== PI 18:1_20:2 ==

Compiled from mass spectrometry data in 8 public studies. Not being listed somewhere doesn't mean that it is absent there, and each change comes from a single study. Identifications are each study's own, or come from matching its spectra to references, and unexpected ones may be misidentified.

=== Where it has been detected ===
* Hep3B cells (Homo sapiens) [2 studies]
* 1771 cells (Canis lupus familiaris) [1 study]
* 17CM98 cells (Canis lupus familiaris) [1 study]
* Abram cells (Canis lupus familiaris) [1 study]
* Angus cells (Canis lupus familiaris) [1 study]
* Bliley cells (Canis lupus familiaris) [1 study]
* C2 cells (Canis lupus familiaris) [1 study]
* CML10C2 cells (Canis lupus familiaris) [1 study]
* CML6M cells (Canis lupus familiaris) [1 study]
* CMT12 cells (Canis lupus familiaris) [1 study]
* CMT27 cells (Canis lupus familiaris) [1 study]
* CTAC cells (Canis lupus familiaris) [1 study]
* Cindy-HSA cells (Canis lupus familiaris) [1 study]
* D17 cells (Canis lupus familiaris) [1 study]
* DH82 cells (Canis lupus familiaris) [1 study]
* Den-HSA cells (Canis lupus familiaris) [1 study]
* Gracie cells (Canis lupus familiaris) [1 study]
* HMPOS cells (Canis lupus familiaris) [1 study]
* Jones cells (Canis lupus familiaris) [1 study]
* McKinley cells (Canis lupus familiaris) [1 study]
* Moresco cells (Canis lupus familiaris) [1 study]
* Nike cells (Canis lupus familiaris) [1 study]
* OS24 cells (Canis lupus familiaris) [1 study]
* OSA8 cells (Canis lupus familiaris) [1 study]
* PARKS cells (Canis lupus familiaris) [1 study]
* SB cells (Canis lupus familiaris) [1 study]
* STSA-1 cells (Canis lupus familiaris) [1 study]
* Tyler1 cells (Canis lupus familiaris) [1 study]
* Tyler2 cells (Canis lupus familiaris) [1 study]
* Yamane cells (Canis lupus familiaris) [1 study]
* K562 cells (Homo sapiens) [1 study]
* tongue (Homo sapiens) [1 study]
* blood plasma (Homo sapiens) [1 study]
* RCC4 cells (Homo sapiens) [1 study]
* CD8+ T cells (Mus musculus) [1 study]